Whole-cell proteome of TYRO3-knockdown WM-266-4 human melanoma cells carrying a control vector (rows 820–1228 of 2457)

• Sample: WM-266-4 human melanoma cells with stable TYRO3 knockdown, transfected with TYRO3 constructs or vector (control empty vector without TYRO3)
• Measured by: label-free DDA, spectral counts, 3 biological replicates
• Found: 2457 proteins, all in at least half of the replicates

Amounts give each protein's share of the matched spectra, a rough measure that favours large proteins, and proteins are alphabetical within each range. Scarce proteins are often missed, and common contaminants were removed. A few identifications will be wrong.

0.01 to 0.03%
Costars family protein ABRACL (ABRACL); 3-ketoacyl-CoA thiolase, mitochondrial (ACAA2); Actin, aortic smooth muscle (ACTA2); Beta-actin-like protein 2 (ACTBL2); Alpha-centractin (ACTR1A); Proteasomal ubiquitin receptor ADRM1 (ADRM1); Adenylosuccinate lyase (ADSL); Mitochondrial inner membrane m-AAA protease component AFG3L2 (AFG3L2); Aminoacyl tRNA synthase complex-interacting multifunctional protein 2 (AIMP2); Adenylate kinase isoenzyme 1 (AK1); A-kinase anchor protein 8 (AKAP8); Alpha-aminoadipic semialdehyde dehydrogenase (ALDH7A1); 4-trimethylaminobutyraldehyde dehydrogenase (ALDH9A1).
Acidic leucine-rich nuclear phosphoprotein 32 family member E (ANP32E); Annexin A4 (ANXA4); AP-2 complex subunit mu (AP2M1); Acylamino-acid-releasing enzyme (APEH); Apoptosis inhibitor 5 (API5); Apolipoprotein E (APOE); ADP-ribosylation factor 1 (ARF1); Rho guanine nucleotide exchange factor 1 (ARHGEF1); Actin-related protein 2/3 complex subunit 5 (ARPC5); Actin-related protein 2/3 complex subunit 5-like protein (ARPC5L); Atlastin-2 (ATL2); ATP synthase F(1) complex subunit delta, mitochondrial (ATP5F1D); ATP synthase F(0) complex subunit e, mitochondrial (ATP5ME).
ATP synthase F(0) complex subunit f, mitochondrial (ATP5MF); ATP synthase F(0) complex subunit g, mitochondrial (ATP5MG); ATP synthase F(0) complex subunit k, mitochondrial (ATP5MK); ATP synthase peripheral stalk subunit F6, mitochondrial (ATP5PF); V-type proton ATPase subunit E 1 (ATP6V1E1); V-type proton ATPase subunit G 1 (ATP6V1G1); V-type proton ATPase subunit H (ATP6V1H); Ataxin-10 (ATXN10); BAG family molecular chaperone regulator 3 (BAG3); Barrier-to-autointegration factor (BANF1); Tyrosine-protein kinase BAZ1B (BAZ1B); Ribosome biogenesis protein BOP1 (BOP1); Basigin (BSG).
Transcription factor BTF3 homolog 4 (BTF3L4); Protein BUD31 homolog (BUD31); eIF5-mimic protein 2 (BZW1); Cullin-associated NEDD8-dissociated protein 1 (CAND1); Calpain small subunit 1 (CAPNS1); F-actin-capping protein subunit alpha-2 (CAPZA2); Calcium-regulated heat-stable protein 1 (CARHSP1); Chromobox protein homolog 1 (CBX1); Coiled-coil domain-containing protein 86 (CCDC86); CCN family member 1 (CCN1); CD2 antigen cytoplasmic tail-binding protein 2 (CD2BP2); CD44 antigen (CD44); Cell division control protein 42 homolog (CDC42).
Cell division cycle 5-like protein (CDC5L); Cyclin-dependent kinase 1 (CDK1); CUGBP Elav-like family member 1 (CELF1); Cell surface hyaluronidase CEMIP2 (CEMIP2); MICOS complex subunit MIC19 (CHCHD3); Charged multivesicular body protein 4b (CHMP4B); Charged multivesicular body protein 5 (CHMP5); Anamorsin (CIAPIN1); Cytoskeleton-associated protein 5 (CKAP5); Cyclin-dependent kinases regulatory subunit 1 (CKS1B); Clathrin interactor 1 (CLINT1); Methylosome subunit pICln (CLNS1A); Procollagen galactosyltransferase 1 (COLGALT1).
Coatomer subunit beta (COPB1); COP9 signalosome complex subunit 2 (COPS2); COP9 signalosome complex subunit 4 (COPS4); Cytochrome c oxidase subunit 6B1 (COX6B1); Copine-1 (CPNE1); Oxygen-dependent coproporphyrinogen-III oxidase, mitochondrial (CPOX); Cleavage and polyadenylation specificity factor subunit 6 (CPSF6); Cysteine-rich protein 2 (CRIP2); Adapter molecule crk (CRK); Exportin-2 (CSE1L); Casein kinase II subunit alpha (CSNK2A1); Cleavage stimulation factor subunit 2 (CSTF2); Cathepsin B (CTSB).
Cullin-1 (CUL1); Cytochrome b5 type B (CYB5B); NADH-cytochrome b5 reductase 3 (CYB5R3); Cytochrome c (CYCS); Cytoplasmic FMR1-interacting protein 1 (CYFIP1); CYFIP-related Rac1 interactor B (CYRIB); Aspartate--tRNA ligase, mitochondrial (DARS2); DAZ-associated protein 1 (DAZAP1); Drebrin (DBN1); Dynactin subunit 2 (DCTN2); dCTP pyrophosphatase 1 (DCTPP1); Dolichyl-diphosphooligosaccharide--protein glycosyltransferase 48 kDa subunit (DDOST); ATP-dependent RNA helicase DDX19A (DDX19A).
Probable ATP-dependent RNA helicase DDX23 (DDX23); Probable ATP-dependent RNA helicase DDX27 (DDX27); Probable ATP-dependent RNA helicase DDX6 (DDX6); 2,4-dienoyl-CoA reductase [(3E)-enoyl-CoA-producing], mitochondrial (DECR1); ATP-dependent RNA helicase DHX30 (DHX30); H/ACA ribonucleoprotein complex subunit DKC1 (DKC1); DnaJ homolog subfamily C member 8 (DNAJC8); Dynamin-2 (DNM2); Protein dpy-30 homolog (DPY30); Dihydropyrimidinase-related protein 3 (DPYSL3); Thymidylate kinase (DTYMK); Cytoplasmic dynein 1 light intermediate chain 1 (DYNC1LI1); Cytoplasmic dynein 1 light intermediate chain 2 (DYNC1LI2).
Enoyl-CoA hydratase, mitochondrial (ECHS1); Endothelial differentiation-related factor 1 (EDF1); Early endosome antigen 1 (EEA1); EF-hand domain-containing protein D2 (EFHD2); EH domain-containing protein 4 (EHD4); Eukaryotic translation initiation factor 1A, Y-chromosomal (EIF1AY/EIF1AX); Eukaryotic translation initiation factor 4E (EIF4E); Eukaryotic translation initiation factor 4E-binding protein 1 (EIF4EBP1); Eukaryotic translation initiation factor 5 (EIF5); Eukaryotic translation initiation factor 6 (EIF6); Elongin-B (ELOB); Ribosomal RNA small subunit methyltransferase NEP1 (EMG1); Protein enabled homolog (ENAH).
Band 4.1-like protein 2 (EPB41L2); ERO1-like protein alpha (ERO1A); Extended synaptotagmin-1 (ESYT1); Electron transfer flavoprotein subunit beta (ETFB); Exosome complex component RRP40 (EXOSC3); Constitutive coactivator of PPAR-gamma-like protein 1 (FAM120A); Phenylalanine--tRNA ligase alpha subunit (FARSA); Ubiquitin-like FUBI-ribosomal protein eS30 fusion protein (FAU); Fermitin family homolog 2 (FERMT2); Pre-mRNA 3'-end-processing factor FIP1 (FIP1L1); Mitochondrial fission 1 protein (FIS1); Protein flightless-1 homolog (FLII); Filamin-C (FLNC).
Ferritin heavy chain (FTH1); Galactokinase (GALK1); Glutamate--cysteine ligase regulatory subunit (GCLM); ATPase GET3 (GET3); Elongation factor G, mitochondrial (GFM1); Gamma-glutamyl hydrolase (GGH); Glyoxalase domain-containing protein 4 (GLOD4); Guanine nucleotide-binding protein G(i) subunit alpha-2 (GNAI2); Guanine nucleotide-binding protein G(I)/G(S)/G(T) subunit beta-2 (GNB2); Guanine nucleotide-binding protein G(I)/G(S)/G(O) subunit gamma-12 (GNG12); Guanine nucleotide-binding protein-like 3 (GNL3); Glucosamine-6-phosphate deaminase 1 (GNPDA1); Aspartate aminotransferase, cytoplasmic (GOT1).
Glycerol-3-phosphate dehydrogenase, mitochondrial (GPD2); COP9 signalosome complex subunit 1 (GPS1); Growth factor receptor-bound protein 2 (GRB2); Glyoxylate reductase/hydroxypyruvate reductase (GRHPR); Glutathione S-transferase kappa 1 (GSTK1); Histone H1.2 (H1-2); Histone acetyltransferase type B catalytic subunit (HAT1); Host cell factor 1 (HCFC1); Histone deacetylase 1 (HDAC1); Histone deacetylase 2 (HDAC2); 3-hydroxyisobutyrate dehydrogenase, mitochondrial (HIBADH); Non-histone chromosomal protein HMG-14 (HMGN1); Heme oxygenase 2 (HMOX2).
Heterogeneous nuclear ribonucleoprotein H2 (HNRNPH2); Heterochromatin protein 1-binding protein 3 (HP1BP3); Hsp70-binding protein 1 (HSPBP1); E3 ubiquitin-protein ligase HUWE1 (HUWE1); Insulin-degrading enzyme (IDE); Isocitrate dehydrogenase [NAD] subunit alpha, mitochondrial (IDH3A); Isocitrate dehydrogenase [NAD] subunit beta, mitochondrial (IDH3B); Isopentenyl-diphosphate Delta-isomerase 1 (IDI1); Antiviral innate immune response effector IFIT1 (IFIT1); Interferon-induced protein with tetratricopeptide repeats 3 (IFIT3); Cation-independent mannose-6-phosphate receptor (IGF2R); Interleukin enhancer-binding factor 2 (ILF2); Scaffold protein ILK (ILK).
Importin-7 (IPO7); Inositol-3-phosphate synthase 1 (ISYNA1); Integrin beta-1 (ITGB1); Inosine triphosphate pyrophosphatase (ITPA); Kinesin light chain 1 (KLC1); Importin subunit alpha-3 (KPNA4); Endoribonuclease LACTB2 (LACTB2); La-related protein 4 (LARP4); LEM domain-containing protein 2 (LEMD2); Mitochondrial proton/calcium exchanger protein (LETM1); LIM and calponin homology domains-containing protein 1 (LIMCH1); Lamin-B2 (LMNB2); Lipoma-preferred partner (LPP).
Alpha-2-macroglobulin receptor-associated protein (LRPAP1); Leucine-rich repeat-containing protein 47 (LRRC47); U6 snRNA-associated Sm-like protein LSm2 (LSM2); Leukotriene A-4 hydrolase (LTA4H); Luc7-like protein 3 (LUC7L3); Cell growth-regulating nucleolar protein (LYAR); Acyl-protein thioesterase 1 (LYPLA1); Microtubule-actin cross-linking factor 1, isoforms 1/2/3/4/5 (MACF1); Melanoma-associated antigen 4 (MAGEA4); Melanoma-associated antigen B2 (MAGEB2); Protein mago nashi homolog (MAGOH/MAGOHB); Mini-chromosome maintenance complex-binding protein (MCMBP); NADP-dependent malic enzyme (ME1).
NAD-dependent malic enzyme, mitochondrial (ME2); Methionine aminopeptidase 1 (METAP1); Large ribosomal subunit protein uL29m (MRPL47); Large ribosomal subunit protein mL50 (MRPL50); Small ribosomal subunit protein uS17m (MRPS17); Small ribosomal subunit protein mS40 (MRPS18B); mRNA turnover protein 4 homolog (MRTO4); DNA mismatch repair protein Msh2 (MSH2); DNA mismatch repair protein Msh6 (MSH6); Metastasis-associated protein MTA2 (MTA2); Protein LYRIC (MTDH); Exosome RNA helicase MTR4 (MTREX); Major vault protein (MVP).
N-alpha-acetyltransferase 50 (NAA50); Acyl carrier protein, mitochondrial (NDUFAB1); NADH-ubiquinone oxidoreductase 75 kDa subunit, mitochondrial (NDUFS1); Na(+)/H(+) exchange regulatory cofactor NHE-RF1 (NHERF1); Protein Niban 2 (NIBAN2); MKI67 FHA domain-interacting nucleolar phosphoprotein (NIFK); Omega-amidase NIT2 (NIT2); Glycylpeptide N-tetradecanoyltransferase 1 (NMT1); Nucleolar protein 6 (NOL6); Vesicle-fusing ATPase (NSF); Nucleobindin-1 (NUCB1); Cleavage and polyadenylation specificity factor subunit 5 (NUDT21); FMR1-interacting protein NUFIP2 (NUFIP2).
Nuclear pore complex protein Nup155 (NUP155); Nuclear pore membrane glycoprotein 210 (NUP210); Nuclear pore complex protein Nup214 (NUP214); Nucleoporin NUP35 (NUP35); Nuclear pore glycoprotein p62 (NUP62); Nuclear transport factor 2 (NUTF2); Succinyl-CoA:3-ketoacid coenzyme A transferase 1, mitochondrial (OXCT1); Serine/threonine-protein kinase OSR1 (OXSR1); Prolyl 3-hydroxylase 1 (P3H1); Prolyl 3-hydroxylase 3 (P3H3); Prolyl 4-hydroxylase subunit alpha-1 (P4HA1); Polyadenylate-binding protein 2 (PABPN1); Platelet-activating factor acetylhydrolase IB subunit beta (PAFAH1B1).
Bifunctional 3'-phosphoadenosine 5'-phosphosulfate synthase 2 (PAPSS2); Lymphokine-activated killer T-cell-originated protein kinase (PBK); Phosphoenolpyruvate carboxykinase [GTP], mitochondrial (PCK2); PEST proteolytic signal-containing nuclear protein (PCNP); Programmed cell death protein 5 (PDCD5); 2',5'-phosphodiesterase 12 (PDE12); Pyruvate dehydrogenase E1 component subunit alpha, somatic form, mitochondrial (PDHA1); Pyruvate dehydrogenase E1 component subunit beta, mitochondrial (PDHB); PDZ and LIM domain protein 7 (PDLIM7); Sister chromatid cohesion protein PDS5 homolog B (PDS5B); Astrocytic phosphoprotein PEA-15 (PEA15); Retrotransposon-derived protein PEG10 (PEG10); Xaa-Pro dipeptidase (PEPD).
Pescadillo homolog (PES1); Prefoldin subunit 2 (PFDN2); Prefoldin subunit 6 (PFDN6); ATP-dependent 6-phosphofructokinase, muscle type (PFKM); Serine/threonine-protein phosphatase PGAM5, mitochondrial (PGAM5); 6-phosphogluconolactonase (PGLS); Glycerol-3-phosphate phosphatase (PGP); PHD finger-like domain-containing protein 5A (PHF5A); Procollagen-lysine,2-oxoglutarate 5-dioxygenase 1 (PLOD1); Multifunctional procollagen lysine hydroxylase and glycosyltransferase LH3 (PLOD3); Melanocyte protein PMEL (PMEL); Mitochondrial-processing peptidase subunit alpha (PMPCA); Mitochondrial-processing peptidase subunit beta (PMPCB).
Pinin (PNN); Purine nucleoside phosphorylase (PNP); Polyribonucleotide nucleotidyltransferase 1, mitochondrial (PNPT1); DNA-directed RNA polymerase II subunit RPB2 (POLR2B); DNA-directed RNA polymerases I, II, and III subunit RPABC1 (POLR2E); Serum paraoxonase/arylesterase 2 (PON2); Ribonucleases P/MRP protein subunit POP1 (POP1); POTE ankyrin domain family member F (POTEF); Inorganic pyrophosphatase 2, mitochondrial (PPA2); Peptidyl-prolyl cis-trans isomerase H (PPIH); Peptidyl-prolyl cis-trans isomerase-like 1 (PPIL1); Protein phosphatase 1F (PPM1F); Serine/threonine-protein phosphatase PP1-alpha catalytic subunit (PPP1CA).
Serine/threonine-protein phosphatase PP1-gamma catalytic subunit (PPP1CC); Protein phosphatase 1 regulatory subunit 14B (PPP1R14B); Serine/threonine-protein phosphatase 2A catalytic subunit alpha isoform (PPP2CA); Serine/threonine-protein phosphatase 5 (PPP5C); Prolyl endopeptidase (PREP); Protein arginine N-methyltransferase 5 (PRMT5); U4/U6 small nuclear ribonucleoprotein Prp3 (PRPF3); Ribose-phosphate pyrophosphokinase 2 (PRPS2); Protein PRRC2A (PRRC2A); Proteasome subunit beta type-3 (PSMB3); 26S proteasome non-ATPase regulatory subunit 10 (PSMD10); 26S proteasome non-ATPase regulatory subunit 6 (PSMD6); Proteasome activator complex subunit 1 (PSME1).
Parathymosin (PTMS); Tyrosine-protein phosphatase non-receptor type 11 (PTPN11); Peptidyl-tRNA hydrolase 2, mitochondrial (PTRH2); Transcriptional activator protein Pur-alpha (PURA); Glycogen phosphorylase, liver form (PYGL); Partner of Y14 and mago (PYM1); Dihydropteridine reductase (QDPR); Ras-related protein Rab-10 (RAB10); Ras-related protein Rab-11A (RAB11A/RAB11B); Ras-related protein Rab-21 (RAB21); Ras-related C3 botulinum toxin substrate 1 (RAC1); Ras-related protein Ral-A (RALA/RALB); Ras-related protein Rap-1b (RAP1B/RAP1A).
Histone-binding protein RBBP7 (RBBP7); RNA-binding protein 12 (RBM12); RNA-binding protein 25 (RBM25); RNA-binding protein 4 (RBM4); RNA-binding protein 8A (RBM8A); E3 ubiquitin-protein ligase RBX1 (RBX1); Reticulocalbin-2 (RCN2); RNA-binding protein with serine-rich domain 1 (RNPS1); RNA-binding protein RO60 (RO60); Replication protein A 14 kDa subunit (RPA3); Ribosomal protein eL42-like (RPL36AL); Dolichyl-diphosphooligosaccharide--protein glycosyltransferase subunit 2 (RPN2); Small ribosomal subunit protein uS14 (RPS29).
Ribonucleoside-diphosphate reductase large subunit (RRM1); RRP12-like protein (RRP12); RNA transcription, translation and transport factor protein (RTRAF); Scaffold attachment factor B2 (SAFB2); Histone deacetylase complex subunit SAP18 (SAP18); Serine--tRNA ligase, cytoplasmic (SARS1); Ribosome maturation protein SBDS (SBDS); Stromal cell-derived factor 2-like protein 1 (SDF2L1); Succinate dehydrogenase [ubiquinone] flavoprotein subunit, mitochondrial (SDHA); Protein SEC13 homolog (SEC13); Protein transport protein Sec23B (SEC23B); SEC23-interacting protein (SEC23IP); Septin-11 (SEPTIN11).
Serpin B6 (SERPINB6); Splicing factor 3A subunit 2 (SF3A2); Splicing factor 3A subunit 3 (SF3A3); Splicing factor 3B subunit 4 (SF3B4); Sideroflexin-1 (SFXN1); SH3 domain-binding glutamic acid-rich-like protein 3 (SH3BGRL3); Endophilin-A2 (SH3GL1); S-phase kinase-associated protein 1 (SKP1); Neutral amino acid transporter B(0) (SLC1A5); Mitochondrial 2-oxoglutarate/malate carrier protein (SLC25A11); Electrogenic aspartate/glutamate antiporter SLC25A13, mitochondrial (SLC25A13); Large neutral amino acids transporter small subunit 1 (SLC7A5); Small acidic protein (SMAP).
Structural maintenance of chromosomes protein 1A (SMC1A); Structural maintenance of chromosomes protein 2 (SMC2); Structural maintenance of chromosomes protein 4 (SMC4); U5 small nuclear ribonucleoprotein 40 kDa protein (SNRNP40); U2 small nuclear ribonucleoprotein A' (SNRPA1); U2 small nuclear ribonucleoprotein B'' (SNRPB2); Small nuclear ribonucleoprotein G (SNRPG); SNW domain-containing protein 1 (SNW1); Sorting nexin-2 (SNX2); Sorting nexin-6 (SNX6); Transcription factor SOX-10 (SOX10); Spartin (SPART); Signal peptidase complex subunit 2 (SPCS2).
Sorcin (SRI); Spermidine synthase (SRM); Signal recognition particle 14 kDa protein (SRP14); Signal recognition particle receptor subunit beta (SRPRB); Serine/arginine repetitive matrix protein 1 (SRRM1); Serine/arginine-rich splicing factor 10 (SRSF10); Sulfiredoxin-1 (SRXN1); Double-stranded RNA-binding protein Staufen homolog 1 (STAU1); Syntaxin-7 (STX7); Succinate--CoA ligase [GDP-forming] subunit beta, mitochondrial (SUCLG2); Inactive C-alpha-formylglycine-generating enzyme 2 (SUMF2); Small ubiquitin-related modifier 2 (SUMO2); Transcription elongation regulator 1 (TCERG1).
Protein TFG (TFG); Nucleolysin TIAR (TIAL1); Mitochondrial import inner membrane translocase subunit TIM44 (TIMM44); Mitochondrial import inner membrane translocase subunit TIM50 (TIMM50); TIP41-like protein (TIPRL); Transmembrane emp24 domain-containing protein 9 (TMED9); Thioredoxin-related transmembrane protein 1 (TMX1); Transportin-1 (TNPO1); Mitochondrial import receptor subunit TOM34 (TOMM34); Mitochondrial import receptor subunit TOM6 homolog (TOMM6); Tropomyosin alpha-1 chain (TPM1); Tropomyosin beta chain (TPM2); Transformer-2 protein homolog alpha (TRA2A).
E3 ubiquitin-protein ligase TRIP12 (TRIP12); Multifunctional methyltransferase subunit TRM112-like protein (TRMT112); Transient receptor potential cation channel subfamily V member 2 (TRPV2); Tetratricopeptide repeat protein 1 (TTC1); Tubulin beta-2B chain (TUBB2B); Alpha-taxilin (TXLNA); Thioredoxin domain-containing protein 12 (TXNDC12); Thioredoxin domain-containing protein 17 (TXNDC17); Thymidylate synthase (TYMS); Splicing factor U2AF 35 kDa subunit (U2AF1); Ubiquitin-ribosomal protein eL40 fusion protein (UBA52); Ubiquitin-associated protein 2 (UBAP2); SUMO-conjugating enzyme UBC9 (UBE2I).
NEDD8-conjugating enzyme Ubc12 (UBE2M); Ubiquitin-conjugating enzyme E2 S (UBE2S); Nucleolar transcription factor 1 (UBTF); UBX domain-containing protein 1 (UBXN1); Ubiquitin carboxyl-terminal hydrolase isozyme L5 (UCHL5); Ubiquitin-fold modifier-conjugating enzyme 1 (UFC1); Ubiquitin-fold modifier 1 (UFM1); Uridine 5'-monophosphate synthase (UMPS); Cytochrome b-c1 complex subunit 7 (UQCRB); Cytochrome b-c1 complex subunit Rieske, mitochondrial (UQCRFS1); Cytochrome b-c1 complex subunit 6, mitochondrial (UQCRH); General vesicular transport factor p115 (USO1); Ubiquitin carboxyl-terminal hydrolase 10 (USP10).
Vacuolar protein sorting-associated protein VTA1 homolog (VTA1); Xaa-Pro aminopeptidase 1 (XPNPEP1); YTH domain-containing family protein 3 (YTHDF3); Zinc finger RNA-binding protein (ZFR); DBIRD complex subunit ZNF326 (ZNF326); Zinc finger protein ZPR1 (ZPR1).